## Pseudomonas aeruginosa prmB Ribosomal protein uL3 glutamine methyltransferase [Q9I347]

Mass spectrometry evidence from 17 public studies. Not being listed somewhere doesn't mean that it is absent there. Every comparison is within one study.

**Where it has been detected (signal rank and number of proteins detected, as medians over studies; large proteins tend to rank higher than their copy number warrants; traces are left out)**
cultured cells (Pseudomonas aeruginosa with Pseudomonas phage WCHPA-P1) [no. 1100 of 3400 (1 study)]
cultured cells (Pseudomonas aeruginosa with Pseudomonas phage phiKZ) [no. 1300 of 3000 (2 studies, 700 to 2000)]
cultured cells [no. 1300 of 2800 (13 studies, middle half 1000 to 1700)]
intracellular in epithelial cells (Pseudomonas aeruginosa with Homo sapiens) [no. 1700 of 4200 (1 study)]

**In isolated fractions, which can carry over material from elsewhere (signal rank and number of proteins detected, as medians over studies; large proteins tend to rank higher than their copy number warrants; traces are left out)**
cultured cells, membranes [no. 1000 of 3600 (1 study)]

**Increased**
Pseudomonas aeruginosa clinical isolate LESB58 grown in cation-adjusted Mueller-Hinton broth | carbenicillin (4 h) vs untreated 4 h control | 1.5× (n=4)
Pseudomonas aeruginosa cultured in LB medium to early stationary phase | oxaborole-resistant mutant 10 vs wild type | 1.7× (n=4)
Pseudomonas aeruginosa cultured in LB medium to early stationary phase | oxaborole-resistant mutant 11 vs wild type | 1.7× (n=4)
Pseudomonas aeruginosa UCBPP-PA14 cells in MOPS minimal medium | nutrient-replete growth vs 48 h nitrogen starvation | 1.8× (n=4)